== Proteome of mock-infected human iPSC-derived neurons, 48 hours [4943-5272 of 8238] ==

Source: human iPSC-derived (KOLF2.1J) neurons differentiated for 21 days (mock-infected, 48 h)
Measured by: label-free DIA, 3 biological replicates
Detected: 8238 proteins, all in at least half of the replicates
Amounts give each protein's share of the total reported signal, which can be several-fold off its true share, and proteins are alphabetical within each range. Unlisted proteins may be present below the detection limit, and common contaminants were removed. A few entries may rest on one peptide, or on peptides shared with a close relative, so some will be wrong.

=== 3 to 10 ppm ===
Mitochondrial potassium channel ATP-binding subunit (ABCB8); ATP-binding cassette sub-family C member 4 (ABCC4); ATP-binding cassette sub-family G member 1 (ABCG1); Protein ABHD13 (ABHD13); Arf-GAP with coiled-coil, ANK repeat and PH domain-containing protein 2 (ACAP2); ATPase family gene 2 protein homolog A (AFG2A); Dolichyl pyrophosphate Man9GlcNAc2 alpha-1,3-glucosyltransferase (ALG6); N-acetylglucosamine-6-phosphate deacetylase (AMDHD2); Apoptotic protease-activating factor 1 (APAF1); Cotranscriptional regulator ARB2A (ARB2A); Arfaptin-1 (ARFIP1); Rho guanine nucleotide exchange factor 17 (ARHGEF17); Rho guanine nucleotide exchange factor 6 (ARHGEF6); AT-rich interactive domain-containing protein 2 (ARID2); ADP-ribosylation factor-like protein 5B (ARL5B); Arylsulfatase F (ARSF); ATPase family AAA domain-containing protein 3B (ATAD3B); Autophagy-related protein 2 homolog A (ATG2A); Phospholipid-transporting ATPase IH (ATP11A).
Phospholipid-transporting ATPase IF (ATP11B); Small ribosomal subunit protein mS38 (AURKAIP1); Baculoviral IAP repeat-containing protein 2 (BIRC2); Bridge-like lipid transfer protein family member 1 (BLTP1); Integrator complex assembly factor BRAT1 (BRAT1); Bromodomain-containing protein 1 (BRD1); Uncharacterized protein C11orf98 (C11orf98); Protein C10 (C12orf57); UPF0415 protein C7orf25 (C7orf25); UPF0488 protein C8orf33 (C8orf33); Calcium/calmodulin-dependent protein kinase type 1 (CAMK1); Calmodulin-lysine N-methyltransferase (CAMKMT); E3 ubiquitin-protein ligase Hakai (CBLL1); 3-oxoacyl-[acyl-carrier-protein] reductase (CBR4); Pre-mRNA-processing factor 17 (CDC40); Cyclin-dependent kinase 1 (CDK1); Cerebellar degeneration-related protein 2-like (CDR2L); Chromodomain-helicase-DNA-binding protein 3 (CHD3); Cytosolic iron-sulfur assembly component 3 (CIAO3).
Clusterin (CLU); UMP-CMP kinase 2, mitochondrial (CMPK2); Metal transporter CNNM4 (CNNM4); CCR4-NOT transcription complex subunit 6 (CNOT6); Contactin-associated protein-like 3B (CNTNAP3B/CNTNAP3/CNTNAP4); COMM domain-containing protein 7 (COMMD7); Coenzyme Q-binding protein COQ10 homolog A, mitochondrial (COQ10A); Ubiquinone biosynthesis O-methyltransferase, mitochondrial (COQ3); Atypical kinase COQ8A, mitochondrial (COQ8A); Cytochrome c oxidase assembly protein COX11, mitochondrial (COX11); Copine-5 (CPNE5/CPNE8); CREB-binding protein (CREBBP); Lambda-crystallin homolog (CRYL1); Cleavage stimulation factor subunit 2 (CSTF2/CSTF2T); RNA polymerase II subunit A C-terminal domain phosphatase (CTDP1); CUE domain-containing protein 1 (CUEDC1); Cytochrome b5 (CYB5A); Cytochrome P450 20A1 (CYP20A1); DDB1- and CUL4-associated factor 1 (DCAF1).
DDB1- and CUL4-associated factor 13 (DCAF13); Deoxycytidylate deaminase (DCTD); DCN1-like protein 3 (DCUN1D3); DNA fragmentation factor subunit alpha (DFFA); Diacylglycerol kinase theta (DGKQ); Dihydroorotate dehydrogenase (quinone), mitochondrial (DHODH); Pre-mRNA-splicing factor ATP-dependent RNA helicase PRP16 (DHX38); Delta-like protein 3 (DLL3); Dynein axonemal assembly factor 5 (DNAAF5); DnaJ homolog subfamily C member 2 (DNAJC2); UDP-N-acetylglucosamine--dolichyl-phosphate N-acetylglucosaminephosphotransferase (DPAGT1); 2-(3-amino-3-carboxypropyl)histidine synthase subunit 2 (DPH2); Inactive dipeptidyl peptidase 10 (DPP10); Probable rRNA-processing protein EBP2 (EBNA1BP2); Enoyl-CoA delta isomerase 2 (ECI2); ER degradation-enhancing alpha-mannosidase-like protein 3 (EDEM3); Polycomb protein EED (EED); Pikachurin (EGFLAM); Histone-lysine N-methyltransferase EHMT2 (EHMT2).
eIF-2-alpha kinase GCN2 (EIF2AK4); Bis(5'-adenosyl)-triphosphatase ENPP4 (ENPP4); Ectonucleoside triphosphate diphosphohydrolase 6 (ENTPD6); E1A-binding protein p400 (EP400); Endothelial PAS domain-containing protein 1 (EPAS1); Band 4.1-like protein 5 (EPB41L5); Steroid hormone receptor ERR2 (ESRRB); Electron transfer flavoprotein regulatory factor 1 (ETFRF1); Ethanolamine kinase 1 (ETNK1); Exosome complex component RRP40 (EXOSC3); Exostosin-2 (EXT2); Fanconi anemia core complex-associated protein 100 (FAAP100); Protein FAM118B (FAM118B); Protein FAM171A1 (FAM171A1); Protein FAM234A (FAM234A); FAST kinase domain-containing protein 1, mitochondrial (FASTKD1); Protocadherin Fat 1 (FAT1); Failed axon connections homolog (FAXC); Fibulin-1 (FBLN1).
FHF complex subunit HOOK-interacting protein 1B (FHIP1B); Peptidyl-prolyl cis-trans isomerase FKBP1B (FKBP1B); Folliculin (FLCN); Formin-binding protein 4 (FNBP4); FERM domain-containing protein 5 (FRMD5); Protein furry homolog-like (FRYL); GTPase-activating Rap/Ran-GAP domain-like protein 3 (GARNL3); Transcriptional repressor p66-alpha (GATAD2A); Glutamyl-tRNA(Gln) amidotransferase subunit B, mitochondrial (GATB); Glutamate--cysteine ligase regulatory subunit (GCLM); GDNF family receptor alpha-1 (GFRA1); Guanine nucleotide-binding protein subunit beta-like protein 1 (GNB1L); Golgin subfamily A member 8B (GOLGA8B/GOLGA8A); Golgi SNAP receptor complex member 1 (GOSR1); Glutathione peroxidase 7 (GPX7); Glutamate receptor 2 (GRIA2); G protein-coupled receptor kinase 4 (GRK4); Metabotropic glutamate receptor 3 (GRM3); Metabotropic glutamate receptor 8 (GRM8/GRM7).
Guanylate cyclase soluble subunit alpha-1 (GUCY1A1); Beta-glucuronidase (GUSB); Histone deacetylase 1 (HDAC1); HLA class I histocompatibility antigen, B alpha chain (HLA-B/HLA-A); Hippocalcin-like protein 4 (HPCAL4); Heat shock 70 kDa protein 1B (HSPA1B/HSPA1L/HSPA1A); Integrator complex subunit 13 (INTS13); Integrator complex subunit 5 (INTS5); Integrator complex subunit 7 (INTS7); Inositol hexakisphosphate kinase 1 (IP6K1); Ras GTPase-activating-like protein IQGAP2 (IQGAP2); Interleukin-1 receptor-associated kinase 1 (IRAK1); Iron-sulfur cluster assembly enzyme ISCU (ISCU); Interferon-stimulated 20 kDa exonuclease-like 2 (ISG20L2); Integrin alpha-6 (ITGA6); Histone acetyltransferase KAT7 (KAT7); Potassium voltage-gated channel subfamily B member 2 (KCNB2/KCNB1); A-type voltage-gated potassium channel KCND2 (KCND2); Laminin subunit beta-1 (LAMB1).
LanC-like protein 3 (LANCL3); La-related protein 4 (LARP4); LIM domain-containing protein 2 (LIMD2); Hormone-sensitive lipase (LIPE); LIM domain only protein 3 (LMO3); Lipopolysaccharide-responsive and beige-like anchor protein (LRBA); Low-density lipoprotein receptor-related protein 11 (LRP11); Low-density lipoprotein receptor-related protein 8 (LRP8); LYR motif-containing protein 1 (LYRM1); Mitotic spindle assembly checkpoint protein MAD2A (MAD2L1); Melanoma-associated antigen D1 (MAGED1); Dolichyl-diphosphooligosaccharide--protein glycosyltransferase subunit MAGT1 (MAGT1); Mucosa-associated lymphoid tissue lymphoma translocation protein 1 (MALT1); Glycoprotein endo-alpha-1,2-mannosidase-like protein (MANEAL); C-Jun-amino-terminal kinase-interacting protein 2 (MAPK8IP2); MAU2 chromatid cohesion factor homolog (MAU2); Mini-chromosome maintenance complex-binding protein (MCMBP); Mediator of RNA polymerase II transcription subunit 18 (MED18); Mediator of RNA polymerase II transcription subunit 19 (MED19).
Mediator of RNA polymerase II transcription subunit 23 (MED23); Multiple epidermal growth factor-like domains protein 8 (MEGF8); 7SK snRNA methylphosphate capping enzyme (MEPCE); RNA N(6)-adenosine-methyltransferase METTL16 (METTL16); Ribosome assembly protein METTL17, mitochondrial (METTL17); RNA-binding protein MEX3D (MEX3D); Alpha-1,6-mannosyl-glycoprotein 2-beta-N-acetylglucosaminyltransferase (MGAT2); Microsomal glutathione S-transferase 2 (MGST2); Mitochondrial intermediate peptidase (MIPEP); Tectonic-like complex member MKS1 (MKS1); DNA mismatch repair protein Mlh1 (MLH1); Target of rapamycin complex subunit LST8 (MLST8); Multiple myeloma tumor-associated protein 2 (MMTAG2); Molybdenum cofactor biosynthesis protein 1 (MOCS1); M-phase phosphoprotein 8 (MPHOSPH8); Large ribosomal subunit protein mL51 (MRPL51); Small ribosomal subunit protein bS18m (MRPS18C); Myb/SANT-like DNA-binding domain-containing protein 2 (MSANTD2); Myotubularin-related protein 12 (MTMR12).
Metaxin-3 (MTX3); Myosin light chain 6B (MYL6B); Condensin complex subunit 1 (NCAPD2); Nuclear receptor coactivator 2 (NCOA2); NADH dehydrogenase (ubiquinone) complex I, assembly factor 6 (NDUFAF6); Neurogenin-2 (NEUROG2); Nuclear factor NF-kappa-B p105 subunit (NFKB1); Nucleoside diphosphate kinase, mitochondrial (NME4); Nicotinamide/nicotinic acid mononucleotide adenylyltransferase 1 (NMNAT1); Nucleolar complex protein 4 homolog (NOC4L); Nucleolar protein 10 (NOL10); Nucleolar protein 11 (NOL11); Nucleolar protein 16 (NOP16); Nuclear respiratory factor 1 (NRF1); Histone-lysine N-methyltransferase NSD3 (NSD3); High affinity nerve growth factor receptor (NTRK1); Oxidized purine nucleoside triphosphate hydrolase (NUDT1); Nucleotide triphosphate diphosphatase NUDT15 (NUDT15); Nucleoporin NUP35 (NUP35).
Prolyl 3-hydroxylase OGFOD1 (OGFOD1); Noelin-3 (OLFM3); Origin recognition complex subunit 3 (ORC3); Origin recognition complex subunit 4 (ORC4); Partitioning defective 6 homolog gamma (PARD6G); Probable proline--tRNA ligase, mitochondrial (PARS2); Alpha-parvin (PARVA/PARVB); PAX3- and PAX7-binding protein 1 (PAXBP1); mRNA (2'-O-methyladenosine-N(6)-)-methyltransferase (PCIF1); Pericentriolar material 1 protein (PCM1); Calmodulin regulator protein PCP4 (PCP4); Choline-phosphate cytidylyltransferase B (PCYT1B); 6-phosphofructo-2-kinase/fructose-2,6-bisphosphatase 2 (PFKFB2); Lysine-specific demethylase PHF2 (PHF2); PHD finger protein 23 (PHF23); Phosphorylase b kinase regulatory subunit alpha, skeletal muscle isoform (PHKA1); Phosphorylase b kinase regulatory subunit alpha, liver isoform (PHKA2); Phosphorylase b kinase gamma catalytic chain, liver/testis isoform (PHKG2); E3 SUMO-protein ligase PIAS1 (PIAS1).
Phosphoinositide 3-kinase regulatory subunit 4 (PIK3R4); 1-phosphatidylinositol 3-phosphate 5-kinase (PIKFYVE); Pleckstrin homology domain-containing family H member 3 (PLEKHH3); Phospholipid phosphatase-related protein type 4 (PLPPR4); Paraneoplastic antigen-like protein 8B (PNMA8B); GDP-fucose protein O-fucosyltransferase 2 (POFUT2); DNA polymerase delta catalytic subunit (POLD1); Ribonuclease P protein subunit p20 (POP7); Liprin-beta-1 (PPFIBP1/PPFIBP2); Protein phosphatase 1 regulatory subunit 14B (PPP1R14B); Protein phosphatase 1 regulatory subunit 3E (PPP1R3E); Serine/threonine-protein phosphatase 2A 65 kDa regulatory subunit A beta isoform (PPP2R1B); Serine/threonine-protein phosphatase 4 regulatory subunit 2 (PPP4R2); Peptidylprolyl isomerase domain and WD repeat-containing protein 1 (PPWD1); Proline-rich protein PRCC (PRCC); Phosphatidylinositol 3,4,5-trisphosphate-dependent Rac exchanger 1 protein (PREX1); Protein arginine N-methyltransferase 8 (PRMT8); Tyrosine-protein phosphatase non-receptor type 2 (PTPN2); Receptor-type tyrosine-protein phosphatase epsilon (PTPRE).
Receptor-type tyrosine-protein phosphatase eta (PTPRJ); Receptor-type tyrosine-protein phosphatase U (PTPRU); Coiled-coil domain-containing protein R3HCC1L (R3HCC1L); Ras-related protein Rab-27B (RAB27B); Ral GTPase-activating protein subunit alpha-2 (RALGAPA2); Ran-binding protein 17 (RANBP17); Ras GTPase-activating protein 3 (RASA3); RNA-binding protein 27 (RBM27); RNA-binding protein 28 (RBM28); RNA-binding protein 34 (RBM34); RNA-binding protein 45 (RBM45); Roquin-1 (RC3H1); Calcipressin-3 (RCAN3); CAAX prenyl protease 2 (RCE1); Receptor expression-enhancing protein 6 (REEP6); Transcription factor p65 (RELA); Replication factor C subunit 1 (RFC1); E3 ubiquitin-protein transferase RMND5A (RMND5A); RING finger protein 150 (RNF150).
E3 ubiquitin-protein ligase RNF31 (RNF31); Ribosomal protein uL24-like (RPL26L1); Ribosomal protein S6 kinase alpha-2 (RPS6KA2); Protein SAAL1 (SAAL1); Protein Smaug homolog 2 (SAMD4B); Sex comb on midleg-like protein 2 (SCML2); Syndecan-1 (SDC1); Stromal cell-derived factor 2-like protein 1 (SDF2L1); Vesicle-trafficking protein SEC22a (SEC22A); Semaphorin-4F (SEMA4F); Serpin B8 (SERPINB8); Histone-lysine N-methyltransferase SETDB1 (SETDB1); Small G protein signaling modulator 3 (SGSM3); Small glutamine-rich tetratricopeptide repeat-containing protein beta (SGTB); Paired amphipathic helix protein Sin3b (SIN3B); Signal-induced proliferation-associated 1-like protein 3 (SIPA1L3); Excitatory amino acid transporter 1 (SLC1A3/SLC1A6); Mitochondrial S-adenosylmethionine carrier protein (SLC25A26); Mitochondrial uncoupling protein 4 (SLC25A27).
Solute carrier family 25 member 33 (SLC25A33); Acetyl-coenzyme A transporter 1 (SLC33A1); Adenosine 3'-phospho 5'-phosphosulfate transporter 1 (SLC35B2); Sodium-coupled neutral amino acid transporter 7 (SLC38A7); Zinc transporter ZIP6 (SLC39A6); Sodium- and chloride-dependent taurine transporter (SLC6A6); Nonsense-mediated mRNA decay factor SMG5 (SMG5); Telomerase-binding protein EST1A (SMG6); VPS10 domain-containing receptor SorCS3 (SORCS3); Spermatogenesis-associated serine-rich protein 2 (SPATS2); S1 RNA-binding domain-containing protein 1 (SRBD1); AMSH-like protease (STAMBPL1); Syntaxin-8 (STX8); Syntaxin-binding protein 6 (STXBP6); Surfeit locus protein 2 (SURF2); Ras/Rap GTPase-activating protein SynGAP (SYNGAP1); Transport and Golgi organization protein 6 homolog (TANGO6); Deoxyribonuclease TATDN3 (TATDN3); TBC1 domain family member 22B (TBC1D22B).
TBC1 domain family member 9 (TBC1D9); TATA box-binding protein-like 2 (TBPL2/TBP); Testis-expressed protein 264 (TEX264); THO complex subunit 5 (THOC5); Thymidine kinase 2, mitochondrial (TK2); Talin-1 (TLN1); Translation machinery-associated protein 16 (TMA16); Transmembrane protein 106B (TMEM106B); Complex I assembly factor TMEM126B, mitochondrial (TMEM126B); Membralin (TMEM259); Tubulin polyglutamylase complex subunit 1 (TPGS1); Tubulin polyglutamylase complex subunit 2 (TPGS2); Protein-tyrosine sulfotransferase 1 (TPST1); TRAF-type zinc finger domain-containing protein 1 (TRAFD1); Zinc finger protein RFP (TRIM27); tRNA (uracil-5-)-methyltransferase homolog A (TRMT2A); tRNA-splicing endonuclease subunit Sen15 (TSEN15); Testis-specific Y-encoded-like protein 4 (TSPYL4); Testis-specific Y-encoded-like protein 5 (TSPYL5).
Tetratricopeptide repeat protein 27 (TTC27); TELO2-interacting protein 1 homolog (TTI1); Alpha-tocopherol transfer protein-like (TTPAL); Gamma-tubulin complex component 4 (TUBGCP4); Thioredoxin, mitochondrial (TXN2); Ubiquitin-protein ligase E3B (UBE3B); E3 ubiquitin-protein ligase UBR5 (UBR5); E3 ubiquitin-protein ligase UHRF2 (UHRF2); Unconventional prefoldin RPB5 interactor 1 (URI1); Ubiquitin carboxyl-terminal hydrolase 13 (USP13); Ubiquitin carboxyl-terminal hydrolase 31 (USP31); Ubiquitin carboxyl-terminal hydrolase 46 (USP46); U3 small nucleolar RNA-associated protein 18 homolog (UTP18); U3 small nucleolar RNA-associated protein 25 homolog (UTP25); Something about silencing protein 10 (UTP3); Valine--tRNA ligase, mitochondrial (VARS2); WD repeat-containing protein 75 (WDR75); XK-related protein 6 (XKR6); DNA repair protein complementing XP-C cells (XPC).
Xylosyltransferase 1 (XYLT1); YEATS domain-containing protein 4 (YEATS4); Zinc finger FYVE domain-containing protein 9 (ZFYVE9); Zinc finger protein 316 (ZNF316); Zinc finger protein 618 (ZNF618); Cytoplasmic 60S subunit biogenesis factor ZNF622 (ZNF622); E3 ubiquitin-protein ligase ZNRF1 (ZNRF1).